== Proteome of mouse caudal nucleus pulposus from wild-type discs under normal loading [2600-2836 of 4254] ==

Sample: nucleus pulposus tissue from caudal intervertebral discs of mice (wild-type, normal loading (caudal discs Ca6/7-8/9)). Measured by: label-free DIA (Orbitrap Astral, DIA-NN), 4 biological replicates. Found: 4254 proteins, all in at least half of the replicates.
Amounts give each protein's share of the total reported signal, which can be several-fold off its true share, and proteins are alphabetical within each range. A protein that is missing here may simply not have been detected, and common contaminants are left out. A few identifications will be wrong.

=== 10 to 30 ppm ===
• 5730455P16Rik
• Accs
• Acvr2a
• Adamtsl1
• Adnp
• Agpat2
• Aifm2
• Aktip
• Ank2
• Ankfy1
• Ankrd13a
• Arfgef2
• Arhgap17
• Arhgap22
• Arhgap23
• Arhgap5
• Arhgef10
• Asap1
• Atp5mk
• Bbs2
• Bbs5
• Bckdha
• C4b
• Cfap20
• Cfh
• Chordc1
• Chst5
• Cln5
• Cog1
• Cog8
• Colgalt2
• Cpa3
• Cpsf3
• Cstb
• Cul2
• Cybc1
• Cyp51a1
• Dcaf7
• Ddit4l
• Ddr2
• Ddx3y
• Dhrs9
• Dhx30
• Diablo
• Dido1
• Dip2c
• Dlg3
• Dnase1l1
• Dock11
• Dpp9
• Dpysl3
• Dtd2
• Dync2i2
• Emc8
• Epb41l5
• Ephb3
• Erap1
• Exosc7
• Ext1
• Extl2
• Fads3
• Fam83h
• Fkbp15
• Frmd5
• Frmd8
• Ftl1
• Fxyd6
• G3bp2
• Gaa
• Gamt
• Gan
• Gbp3
• Gdf5
• Gfod2
• Ggh
• Ghitm
• Gm11100
• Golgb1
• Gpd1
• Gpn1
• Gstt3
• Haghl
• Hdac6
• Hdhd2
• Hebp1
• Hps3
• Htra4
• Ift140
• Ift70b
• Ighg2c
• Impact
• Inppl1
• Ints11
• Kctd10
• Kdm3b
• Kif2a
• Klhl36
• Llgl1
• Lrch4
• Lrig1
• Lsm14a
• Map2k2
• Map3k21
• Mark3
• Matn1
• Mblac2
• Mcam
• Mcm3
• Mcm7
• Mettl13
• Mgst3
• Mia2
• Micu1
• Micu2
• Mios
• Mob1b/Mob1a
• Morf4l1
• Mpc1
• Mpc2
• Msh2
• Msi2
• Mtch1
• Mtmr10
• Myh2
• Myo5a
• Ndufa13
• Ndufb5
• Nedd1
• Nemf
• Nipsnap2
• Nrdc
• Nrf1
• Nrm
• Nt5c3b
• Numb
• Oscp1
• Oxsm
• P2rx4
• Paf1
• Pak4
• Pald1
• Pank2
• Pank4
• Papola
• Pdcd4
• Peak1
• Pef1
• Pgam5
• Phf3
• Phka1
• Phyhipl
• Pi4ka
• Pigs
• Pik3ip1
• Pip4k2b
• Pitpnm2
• Pkd2
• Pkp1
• Pld3
• Plekha2
• Plekha5
• Plet1
• Plin4
• Plod1
• Poglut1
• Poglut3
• Ppid
• Ppih
• Ppp2r5e
• Ppp6r1
• Prpf38a
• Prpf38b
• Psap
• Ptov1
• Qsox1
• Qtrt1
• Ralb
• Rbp4
• Relch
• Rer1
• Rimoc1
• Rmnd5a
• Rnf31
• Rpl31
• Rpl35
• Rps6ka4
• Rsu1
• Safb2
• Sbf1
• Scfd2
• Sec11c
• Selenon
• Sema3c
• Senp7
• Serinc1
• Serpina3k
• Sf3b2
• Sin3a
• Slc35b2
• Slc39a7
• Slc7a2
• Smarca2
• Spart
• Spryd7
• Srrm1
• Stx5
• Supt6h
• Tdrd3
• Timm44
• Timm50
• Tm9sf1
• Tmem168
• Tmem263
• Tom1l2
• Tor1aip2
• Trappc1
• Trappc13
• Trappc5
• Trappc9
• Trim56
• Trmt2a
• Trps1
• Tspan7
• Ube2q1
• Ubr2
• Umps
• Vapb
• Vps13c
• Vps51
• Vwa1
• Wdr45
• Wdr82
• Xpo1
• Ythdc1
• Ythdf3
• Zc3h15
• Zc3h18